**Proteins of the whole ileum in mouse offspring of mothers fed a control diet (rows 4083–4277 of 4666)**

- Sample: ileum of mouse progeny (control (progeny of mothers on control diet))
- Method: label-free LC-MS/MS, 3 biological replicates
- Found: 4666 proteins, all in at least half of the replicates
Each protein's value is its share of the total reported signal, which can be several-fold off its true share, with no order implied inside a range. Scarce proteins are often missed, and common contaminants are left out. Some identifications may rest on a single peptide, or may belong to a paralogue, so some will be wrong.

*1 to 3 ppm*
Abcd4; Adck5; Adcy8; Akt3; Anapc1; Anapc2; Anapc7; Ankrd44; Aqr; Arhgef6; Arrdc1; Atg2a.
Bola1; Bola3; Card19; Carnmt1; Cbr2; Ccny; Cdc40; Chchd4; Cldn2; Cldn4; Cnot3; Cnot8.
Crbn; Ctdsp1; Cutc; Cyb5r4; Dao; Dclk1; Dhrs3; Dmac2l; Dnaja4; Dolpp1; Dr1; Dram2.
Dusp23; Dynll2; Ece1; Eif4e2; Elapor1; Elmod2; Eno2; Eogt; Epm2aip1; Epn2; Erc1; Ercc6l.
Ergic2; Fam118b; Fam234b; Fbxo7; Fcgr2; Fggy; Fibp; Fntb; Fto; Fv4; Gatad2a; Gatb.
Gimd1; Glmn; Gp2; Gtf3c5; Hdgfl2; Hira; Hpca; Htra1; Ift25; Igkv5-48; Igkv9-120; Ints1.
Ints12; Ints14; Itih3; Itsn1; Kcmf1; Lamtor4; Lamtor5; Las1l; Lgals8; Lgalsl; Limd2; Lman2l.
Luzp1; Lzic; Maip1; Mdc1; Med16; Med23; Mepce; Mia2; Morf4l1; Mrpl30; Mrpl33; Mrps10.
Mtmr3; Mycbp; Naip5; Napg; Nin; Nostrin; Nubp1; Nwd1; Olfm4; Ormdl3; Os9; Ig kappa chain V-V region MOPC 149 (P01636).
Ig kappa chain V-V region HP 91A3 (P01648); P2rx1; Pard3b; Parn; Pcmtd1; Pfkfb4; Pik3c3; Pik3r1; Plekhb2; Polr1a; Ppm1h; Ppt2.
Prim1; Procr; Prr15l; Ptprg; Ptprj; Ptprn; Pum2; Qrsl1; Rab17; Rab3c; Rabep1; Rabgap1.
Rabgef1; Rabggtb; Rad21; Rasa3; Rassf2; Rce1; Rfc5; Rngtt; Rwdd1; S100a16; Scrn1; Sdcbp.
Sdf4; Serpinf1; Sf3b4; Slc11a2; Slc12a9; Slc30a5; Slc31a1; Slc7a7; Smc4; Smim7; Sytl2; Tacc2.
Tbk1; Tcn2; Tcof1; Tia1; Tigar; Tle3; Tmem165; Tmem177; Tmem41a; Tmem59; Tmem94; Tnks1bp1.
Tom1; Trim14; Trim33; Trim56; Trmt61a; Trrap; Tsc1; Tspan13; Tspan31; Tubb4a; Txndc11; Txnrd3.
Ube2q1; Ubr5; Use1; Vcam1; Vps13c; Vps8; Washc4; Wdr13; Wdr3; Wdr33; Wdr44; Zc3h18.
Zcchc8; Zfand2b; Zfp82.